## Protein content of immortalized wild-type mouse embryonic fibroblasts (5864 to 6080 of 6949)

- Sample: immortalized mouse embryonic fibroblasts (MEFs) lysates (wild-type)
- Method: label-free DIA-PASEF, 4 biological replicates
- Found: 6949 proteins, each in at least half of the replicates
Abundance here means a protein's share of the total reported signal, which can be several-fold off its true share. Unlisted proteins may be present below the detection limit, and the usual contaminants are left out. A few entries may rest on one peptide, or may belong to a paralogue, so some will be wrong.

{"rank": 5864, "gene": "Polr1b", "abundance (ppm)": 11, "seen_in": "4/4"}
{"rank": 5865, "gene": "Drosha", "abundance (ppm)": 11, "seen_in": "4/4"}
{"rank": 5866, "gene": "Trim26", "abundance (ppm)": 11, "seen_in": "4/4"}
{"rank": 5867, "gene": "Ptov1", "abundance (ppm)": 11, "seen_in": "4/4"}
{"rank": 5868, "gene": "Dkc1", "abundance (ppm)": 11, "seen_in": "4/4"}
{"rank": 5869, "gene": "Mapk8ip3", "abundance (ppm)": 11, "seen_in": "4/4"}
{"rank": 5870, "gene": "Enpp4", "abundance (ppm)": 11, "seen_in": "4/4"}
{"rank": 5871, "gene": "Klhl30", "abundance (ppm)": 11, "seen_in": "4/4"}
{"rank": 5872, "gene": "Fzd6", "abundance (ppm)": 11, "seen_in": "4/4"}
{"rank": 5873, "gene": "Pex16", "abundance (ppm)": 11, "seen_in": "4/4"}
{"rank": 5874, "gene": "Cblb", "abundance (ppm)": 11, "seen_in": "4/4"}
{"rank": 5875, "gene": "Fam111a", "abundance (ppm)": 11, "seen_in": "4/4"}
{"rank": 5876, "gene": "Baz1a", "abundance (ppm)": 11, "seen_in": "4/4"}
{"rank": 5877, "gene": "Adcy6", "abundance (ppm)": 11, "seen_in": "4/4"}
{"rank": 5878, "gene": "ARL5A", "abundance (ppm)": 11, "seen_in": "3/4"}
{"rank": 5879, "gene": "Aff4", "abundance (ppm)": 11, "seen_in": "4/4"}
{"rank": 5880, "gene": "B4galt7", "abundance (ppm)": 11, "seen_in": "3/4"}
{"rank": 5881, "gene": "INTS14", "abundance (ppm)": 11, "seen_in": "4/4"}
{"rank": 5882, "gene": "R3hcc1", "abundance (ppm)": 11, "seen_in": "3/4"}
{"rank": 5883, "gene": "Gstcd", "abundance (ppm)": 11, "seen_in": "4/4"}
{"rank": 5884, "gene": "Akirin2", "abundance (ppm)": 11, "seen_in": "4/4"}
{"rank": 5885, "gene": "Fibp", "abundance (ppm)": 11, "seen_in": "3/4"}
{"rank": 5886, "gene": "Aatf", "abundance (ppm)": 11, "seen_in": "4/4"}
{"rank": 5887, "gene": "Gtf3a", "abundance (ppm)": 11, "seen_in": "4/4"}
{"rank": 5888, "gene": "Coro7", "abundance (ppm)": 11, "seen_in": "4/4"}
{"rank": 5889, "gene": "Ulk1", "abundance (ppm)": 11, "seen_in": "4/4"}
{"rank": 5890, "gene": "Mknk1", "abundance (ppm)": 11, "seen_in": "3/4"}
{"rank": 5891, "gene": "Timp1", "abundance (ppm)": 11, "seen_in": "4/4"}
{"rank": 5892, "gene": "Exoc6", "abundance (ppm)": 11, "seen_in": "4/4"}
{"rank": 5893, "gene": "Aldh1a7/Aldh1a1", "abundance (ppm)": 11, "seen_in": "3/4"}
{"rank": 5894, "gene": "Slc39a6", "abundance (ppm)": 11, "seen_in": "4/4"}
{"rank": 5895, "gene": "Rnf220", "abundance (ppm)": 11, "seen_in": "4/4"}
{"rank": 5896, "gene": "Tsc1", "abundance (ppm)": 11, "seen_in": "4/4"}
{"rank": 5897, "gene": "Ptprm", "abundance (ppm)": 11, "seen_in": "4/4"}
{"rank": 5898, "gene": "Chst12", "abundance (ppm)": 11, "seen_in": "4/4"}
{"rank": 5899, "gene": "Coq8b", "abundance (ppm)": 11, "seen_in": "4/4"}
{"rank": 5900, "gene": "Camkk1", "abundance (ppm)": 11, "seen_in": "4/4"}
{"rank": 5901, "gene": "Zfand3", "abundance (ppm)": 11, "seen_in": "4/4"}
{"rank": 5902, "gene": "Tcf3", "abundance (ppm)": 11, "seen_in": "4/4"}
{"rank": 5903, "gene": "Kif3c", "abundance (ppm)": 11, "seen_in": "4/4"}
{"rank": 5904, "gene": "SH3BP5L", "abundance (ppm)": 11, "seen_in": "4/4"}
{"rank": 5905, "gene": "MAPRE2", "abundance (ppm)": 11, "seen_in": "4/4"}
{"rank": 5906, "gene": "Slco2a1", "abundance (ppm)": 11, "seen_in": "4/4"}
{"rank": 5907, "gene": "Mink1", "abundance (ppm)": 11, "seen_in": "4/4"}
{"rank": 5908, "gene": "Usp34", "abundance (ppm)": 11, "seen_in": "4/4"}
{"rank": 5909, "gene": "Slc35a1", "abundance (ppm)": 11, "seen_in": "4/4"}
{"rank": 5910, "gene": "Smyd3", "abundance (ppm)": 11, "seen_in": "4/4"}
{"rank": 5911, "gene": "MED7", "abundance (ppm)": 11, "seen_in": "4/4"}
{"rank": 5912, "gene": "Znf22", "abundance (ppm)": 11, "seen_in": "4/4"}
{"rank": 5913, "gene": "Ehmt2", "abundance (ppm)": 11, "seen_in": "4/4"}
{"rank": 5914, "gene": "Ripk3", "abundance (ppm)": 11, "seen_in": "4/4"}
{"rank": 5915, "gene": "Foxp1", "abundance (ppm)": 11, "seen_in": "4/4"}
{"rank": 5916, "gene": "Smim14", "abundance (ppm)": 11, "seen_in": "4/4"}
{"rank": 5917, "gene": "GTF2H2", "abundance (ppm)": 11, "seen_in": "3/4"}
{"rank": 5918, "gene": "CHTOP", "abundance (ppm)": 11, "seen_in": "4/4"}
{"rank": 5919, "gene": "Gins2", "abundance (ppm)": 11, "seen_in": "4/4"}
{"rank": 5920, "gene": "Ambra1", "abundance (ppm)": 11, "seen_in": "4/4"}
{"rank": 5921, "gene": "Slc4a4", "abundance (ppm)": 11, "seen_in": "4/4"}
{"rank": 5922, "gene": "Ercc2", "abundance (ppm)": 11, "seen_in": "4/4"}
{"rank": 5923, "gene": "Pign", "abundance (ppm)": 11, "seen_in": "4/4"}
{"rank": 5924, "gene": "Rfx1", "abundance (ppm)": 11, "seen_in": "4/4"}
{"rank": 5925, "gene": "Gpnmb", "abundance (ppm)": 11, "seen_in": "4/4"}
{"rank": 5926, "gene": "Fars2", "abundance (ppm)": 11, "seen_in": "4/4"}
{"rank": 5927, "gene": "Fbln1", "abundance (ppm)": 11, "seen_in": "4/4"}
{"rank": 5928, "gene": "Trim24", "abundance (ppm)": 11, "seen_in": "4/4"}
{"rank": 5929, "gene": "Ptp4a1", "abundance (ppm)": 11, "seen_in": "4/4"}
{"rank": 5930, "gene": "Ssbp2", "abundance (ppm)": 11, "seen_in": "4/4"}
{"rank": 5931, "gene": "Mxi1", "abundance (ppm)": 11, "seen_in": "3/4"}
{"rank": 5932, "gene": "Ttc19", "abundance (ppm)": 11, "seen_in": "3/4"}
{"rank": 5933, "gene": "Echdc2", "abundance (ppm)": 11, "seen_in": "4/4"}
{"rank": 5934, "gene": "Cnp", "abundance (ppm)": 11, "seen_in": "4/4"}
{"rank": 5935, "gene": "Fam120c", "abundance (ppm)": 11, "seen_in": "3/4"}
{"rank": 5936, "gene": "Man2a2", "abundance (ppm)": 11, "seen_in": "3/4"}
{"rank": 5937, "gene": "Hmgn2", "abundance (ppm)": 11, "seen_in": "4/4"}
{"rank": 5938, "gene": "Pkmyt1", "abundance (ppm)": 11, "seen_in": "3/4"}
{"rank": 5939, "gene": "Cenph", "abundance (ppm)": 11, "seen_in": "4/4"}
{"rank": 5940, "gene": "Nkrf", "abundance (ppm)": 11, "seen_in": "4/4"}
{"rank": 5941, "gene": "Noc4l", "abundance (ppm)": 11, "seen_in": "4/4"}
{"rank": 5942, "gene": "Csnk1g3", "abundance (ppm)": 11, "seen_in": "3/4"}
{"rank": 5943, "gene": "Kin", "abundance (ppm)": 11, "seen_in": "4/4"}
{"rank": 5944, "gene": "Pop4", "abundance (ppm)": 11, "seen_in": "4/4"}
{"rank": 5945, "gene": "Rnf41", "abundance (ppm)": 11, "seen_in": "4/4"}
{"rank": 5946, "gene": "Maco1", "abundance (ppm)": 11, "seen_in": "4/4"}
{"rank": 5947, "gene": "Tcf7l1", "abundance (ppm)": 11, "seen_in": "4/4"}
{"rank": 5948, "gene": "CALHM2", "abundance (ppm)": 11, "seen_in": "4/4"}
{"rank": 5949, "gene": "Tdrkh", "abundance (ppm)": 11, "seen_in": "4/4"}
{"rank": 5950, "gene": "Asrgl1", "abundance (ppm)": 11, "seen_in": "4/4"}
{"rank": 5951, "gene": "Sgf29", "abundance (ppm)": 11, "seen_in": "3/4"}
{"rank": 5952, "gene": "Thoc2", "abundance (ppm)": 11, "seen_in": "4/4"}
{"rank": 5953, "gene": "Slc25a30", "abundance (ppm)": 11, "seen_in": "4/4"}
{"rank": 5954, "gene": "Mitd1", "abundance (ppm)": 11, "seen_in": "4/4"}
{"rank": 5955, "gene": "Gpalpp1", "abundance (ppm)": 11, "seen_in": "4/4"}
{"rank": 5956, "gene": "Rnf5", "abundance (ppm)": 11, "seen_in": "4/4"}
{"rank": 5957, "gene": "Ap4e1", "abundance (ppm)": 11, "seen_in": "4/4"}
{"rank": 5958, "gene": "Ibtk", "abundance (ppm)": 11, "seen_in": "4/4"}
{"rank": 5959, "gene": "Sart1", "abundance (ppm)": 11, "seen_in": "4/4"}
{"rank": 5960, "gene": "Efnb2", "abundance (ppm)": 11, "seen_in": "4/4"}
{"rank": 5961, "gene": "Thnsl1", "abundance (ppm)": 11, "seen_in": "4/4"}
{"rank": 5962, "gene": "Cdk18", "abundance (ppm)": 11, "seen_in": "4/4"}
{"rank": 5963, "gene": "Camlg", "abundance (ppm)": 11, "seen_in": "4/4"}
{"rank": 5964, "gene": "Lrrc8e", "abundance (ppm)": 11, "seen_in": "4/4"}
{"rank": 5965, "gene": "Dsn1", "abundance (ppm)": 11, "seen_in": "4/4"}
{"rank": 5966, "gene": "Plpp3", "abundance (ppm)": 11, "seen_in": "4/4"}
{"rank": 5967, "gene": "Sap30", "abundance (ppm)": 11, "seen_in": "3/4"}
{"rank": 5968, "gene": "Aim2", "abundance (ppm)": 11, "seen_in": "4/4"}
{"rank": 5969, "gene": "Wdr76", "abundance (ppm)": 11, "seen_in": "4/4"}
{"rank": 5970, "gene": "Stk11", "abundance (ppm)": 11, "seen_in": "4/4"}
{"rank": 5971, "gene": "Slc36a1", "abundance (ppm)": 11, "seen_in": "3/4"}
{"rank": 5972, "gene": "Foxj3", "abundance (ppm)": 11, "seen_in": "4/4"}
{"rank": 5973, "gene": "Mdc1", "abundance (ppm)": 11, "seen_in": "4/4"}
{"rank": 5974, "gene": "CRABP1", "abundance (ppm)": 11, "seen_in": "4/4"}
{"rank": 5975, "gene": "Mapk12", "abundance (ppm)": 11, "seen_in": "4/4"}
{"rank": 5976, "gene": "Pdzrn3", "abundance (ppm)": 11, "seen_in": "4/4"}
{"rank": 5977, "gene": "Rc3h1", "abundance (ppm)": 11, "seen_in": "4/4"}
{"rank": 5978, "gene": "Zcchc9", "abundance (ppm)": 11, "seen_in": "3/4"}
{"rank": 5979, "gene": "GLYR1", "abundance (ppm)": 11, "seen_in": "4/4"}
{"rank": 5980, "gene": "Inpp5b", "abundance (ppm)": 11, "seen_in": "4/4"}
{"rank": 5981, "gene": "RCE1", "abundance (ppm)": 11, "seen_in": "3/4"}
{"rank": 5982, "gene": "Pgs1", "abundance (ppm)": 11, "seen_in": "4/4"}
{"rank": 5983, "gene": "Nynrin", "abundance (ppm)": 11, "seen_in": "4/4"}
{"rank": 5984, "gene": "AP4S1", "abundance (ppm)": 11, "seen_in": "3/4"}
{"rank": 5985, "gene": "Map2", "abundance (ppm)": 11, "seen_in": "4/4"}
{"rank": 5986, "gene": "Mterf2", "abundance (ppm)": 11, "seen_in": "3/4"}
{"rank": 5987, "gene": "Rangrf", "abundance (ppm)": 11, "seen_in": "4/4"}
{"rank": 5988, "gene": "Cdin1", "abundance (ppm)": 11, "seen_in": "4/4"}
{"rank": 5989, "gene": "Cpsf1", "abundance (ppm)": 11, "seen_in": "4/4"}
{"rank": 5990, "gene": "Glrx2", "abundance (ppm)": 11, "seen_in": "4/4"}
{"rank": 5991, "gene": "Adgrl2", "abundance (ppm)": 11, "seen_in": "4/4"}
{"rank": 5992, "gene": "Rin2", "abundance (ppm)": 11, "seen_in": "4/4"}
{"rank": 5993, "gene": "Ndel1", "abundance (ppm)": 11, "seen_in": "4/4"}
{"rank": 5994, "gene": "Fam193a", "abundance (ppm)": 11, "seen_in": "4/4"}
{"rank": 5995, "gene": "Zfp14/Zfp82", "abundance (ppm)": 11, "seen_in": "4/4"}
{"rank": 5996, "gene": "Rcl1", "abundance (ppm)": 11, "seen_in": "4/4"}
{"rank": 5997, "gene": "Arf3", "abundance (ppm)": 11, "seen_in": "3/4"}
{"rank": 5998, "gene": "Ckap2l", "abundance (ppm)": 10, "seen_in": "4/4"}
{"rank": 5999, "gene": "Rad51c", "abundance (ppm)": 10, "seen_in": "4/4"}
{"rank": 6000, "gene": "Ghdc", "abundance (ppm)": 10, "seen_in": "4/4"}
{"rank": 6001, "gene": "Atf1", "abundance (ppm)": 10, "seen_in": "3/4"}
{"rank": 6002, "gene": "Kiaa0319l", "abundance (ppm)": 10, "seen_in": "4/4"}
{"rank": 6003, "gene": "Rbfa", "abundance (ppm)": 10, "seen_in": "4/4"}
{"rank": 6004, "gene": "Marf1", "abundance (ppm)": 10, "seen_in": "4/4"}
{"rank": 6005, "gene": "Flvcr1", "abundance (ppm)": 10, "seen_in": "4/4"}
{"rank": 6006, "gene": "Nsg1", "abundance (ppm)": 10, "seen_in": "2/4"}
{"rank": 6007, "gene": "POLE2", "abundance (ppm)": 10, "seen_in": "4/4"}
{"rank": 6008, "gene": "Tbx3", "abundance (ppm)": 10, "seen_in": "4/4"}
{"rank": 6009, "gene": "Pask", "abundance (ppm)": 10, "seen_in": "4/4"}
{"rank": 6010, "gene": "Itpr1", "abundance (ppm)": 10, "seen_in": "4/4"}
{"rank": 6011, "gene": "Tbc1d2b", "abundance (ppm)": 10, "seen_in": "4/4"}
{"rank": 6012, "gene": "Slc27a1", "abundance (ppm)": 10, "seen_in": "4/4"}
{"rank": 6013, "gene": "Rere", "abundance (ppm)": 10, "seen_in": "4/4"}
{"rank": 6014, "gene": "Eapp", "abundance (ppm)": 10, "seen_in": "4/4"}
{"rank": 6015, "gene": "Lin37", "abundance (ppm)": 10, "seen_in": "4/4"}
{"rank": 6016, "gene": "Helz", "abundance (ppm)": 10, "seen_in": "4/4"}
{"rank": 6017, "gene": "Irf9", "abundance (ppm)": 10, "seen_in": "3/4"}
{"rank": 6018, "gene": "Ift140", "abundance (ppm)": 10, "seen_in": "4/4"}
{"rank": 6019, "gene": "Dolk", "abundance (ppm)": 10, "seen_in": "4/4"}
{"rank": 6020, "gene": "Setx", "abundance (ppm)": 10, "seen_in": "4/4"}
{"rank": 6021, "gene": "Usp48", "abundance (ppm)": 10, "seen_in": "4/4"}
{"rank": 6022, "gene": "ARF2", "abundance (ppm)": 10, "seen_in": "3/4"}
{"rank": 6023, "gene": "ANAPC11", "abundance (ppm)": 10, "seen_in": "3/4"}
{"rank": 6024, "gene": "Pomt1", "abundance (ppm)": 10, "seen_in": "4/4"}
{"rank": 6025, "gene": "Bag4", "abundance (ppm)": 10, "seen_in": "4/4"}
{"rank": 6026, "gene": "Mthfr", "abundance (ppm)": 10, "seen_in": "4/4"}
{"rank": 6027, "gene": "Znf787", "abundance (ppm)": 10, "seen_in": "4/4"}
{"rank": 6028, "gene": "Ift81", "abundance (ppm)": 10, "seen_in": "4/4"}
{"rank": 6029, "gene": "Lyrm2", "abundance (ppm)": 10, "seen_in": "4/4"}
{"rank": 6030, "gene": "Icmt", "abundance (ppm)": 10, "seen_in": "4/4"}
{"rank": 6031, "gene": "Ifitm2", "abundance (ppm)": 10, "seen_in": "4/4"}
{"rank": 6032, "gene": "Rxrb", "abundance (ppm)": 10, "seen_in": "4/4"}
{"rank": 6033, "gene": "St3gal4", "abundance (ppm)": 10, "seen_in": "4/4"}
{"rank": 6034, "gene": "Tead1", "abundance (ppm)": 10, "seen_in": "4/4"}
{"rank": 6035, "gene": "Tex10", "abundance (ppm)": 10, "seen_in": "4/4"}
{"rank": 6036, "gene": "Chtf8", "abundance (ppm)": 10, "seen_in": "4/4"}
{"rank": 6037, "gene": "Zfp37", "abundance (ppm)": 10, "seen_in": "4/4"}
{"rank": 6038, "gene": "Rusf1", "abundance (ppm)": 10, "seen_in": "3/4"}
{"rank": 6039, "gene": "Glipr1", "abundance (ppm)": 10, "seen_in": "4/4"}
{"rank": 6040, "gene": "Znf609", "abundance (ppm)": 10, "seen_in": "4/4"}
{"rank": 6041, "gene": "Usp33", "abundance (ppm)": 10, "seen_in": "4/4"}
{"rank": 6042, "gene": "C1galt1c1", "abundance (ppm)": 10, "seen_in": "4/4"}
{"rank": 6043, "gene": "Dolpp1", "abundance (ppm)": 10, "seen_in": "4/4"}
{"rank": 6044, "gene": "Rbsn", "abundance (ppm)": 10, "seen_in": "4/4"}
{"rank": 6045, "gene": "Rc3h2", "abundance (ppm)": 10, "seen_in": "4/4"}
{"rank": 6046, "gene": "Rpgrip1l", "abundance (ppm)": 10, "seen_in": "4/4"}
{"rank": 6047, "gene": "MED29", "abundance (ppm)": 10, "seen_in": "4/4"}
{"rank": 6048, "gene": "Mthfsd", "abundance (ppm)": 10, "seen_in": "3/4"}
{"rank": 6049, "gene": "Mplkip", "abundance (ppm)": 10, "seen_in": "4/4"}
{"rank": 6050, "gene": "Rfxap", "abundance (ppm)": 10, "seen_in": "4/4"}
{"rank": 6051, "gene": "Rfpl4a", "abundance (ppm)": 10, "seen_in": "4/4"}
{"rank": 6052, "gene": "Rbm34", "abundance (ppm)": 10, "seen_in": "4/4"}
{"rank": 6053, "gene": "Plekhh3", "abundance (ppm)": 10, "seen_in": "3/4"}
{"rank": 6054, "gene": "Arhgap21", "abundance (ppm)": 10, "seen_in": "4/4"}
{"rank": 6055, "gene": "Nifk", "abundance (ppm)": 10, "seen_in": "4/4"}
{"rank": 6056, "gene": "Caskin2", "abundance (ppm)": 10, "seen_in": "4/4"}
{"rank": 6057, "gene": "Ears2", "abundance (ppm)": 10, "seen_in": "4/4"}
{"rank": 6058, "gene": "Rnf185", "abundance (ppm)": 10, "seen_in": "4/4"}
{"rank": 6059, "gene": "Nepro", "abundance (ppm)": 10, "seen_in": "3/4"}
{"rank": 6060, "gene": "Elf1", "abundance (ppm)": 10, "seen_in": "4/4"}
{"rank": 6061, "gene": "ATG9A", "abundance (ppm)": 10, "seen_in": "4/4"}
{"rank": 6062, "gene": "Rlim", "abundance (ppm)": 10, "seen_in": "4/4"}
{"rank": 6063, "gene": "Paxip1", "abundance (ppm)": 10, "seen_in": "4/4"}
{"rank": 6064, "gene": "TFEC/TFE3", "abundance (ppm)": 10, "seen_in": "4/4"}
{"rank": 6065, "gene": "Mtnd5", "abundance (ppm)": 10, "seen_in": "4/4"}
{"rank": 6066, "gene": "Zrsr2", "abundance (ppm)": 10, "seen_in": "4/4"}
{"rank": 6067, "gene": "Gnptg", "abundance (ppm)": 10, "seen_in": "4/4"}
{"rank": 6068, "gene": "Lin54", "abundance (ppm)": 10, "seen_in": "4/4"}
{"rank": 6069, "gene": "Bbx", "abundance (ppm)": 10, "seen_in": "4/4"}
{"rank": 6070, "gene": "Tonsl", "abundance (ppm)": 10, "seen_in": "4/4"}
{"rank": 6071, "gene": "Tube1", "abundance (ppm)": 10, "seen_in": "3/4"}
{"rank": 6072, "gene": "THEM4", "abundance (ppm)": 10, "seen_in": "3/4"}
{"rank": 6073, "gene": "LRWD1", "abundance (ppm)": 10, "seen_in": "4/4"}
{"rank": 6074, "gene": "Klc3", "abundance (ppm)": 9.9, "seen_in": "4/4"}
{"rank": 6075, "gene": "Gps2", "abundance (ppm)": 9.9, "seen_in": "4/4"}
{"rank": 6076, "gene": "Tbx18", "abundance (ppm)": 9.9, "seen_in": "4/4"}
{"rank": 6077, "gene": "Fam234a", "abundance (ppm)": 9.9, "seen_in": "4/4"}
{"rank": 6078, "gene": "Dnajc14", "abundance (ppm)": 9.9, "seen_in": "3/4"}
{"rank": 6079, "gene": "Sesn1", "abundance (ppm)": 9.9, "seen_in": "4/4"}
{"rank": 6080, "gene": "St3gal5", "abundance (ppm)": 9.9, "seen_in": "3/4"}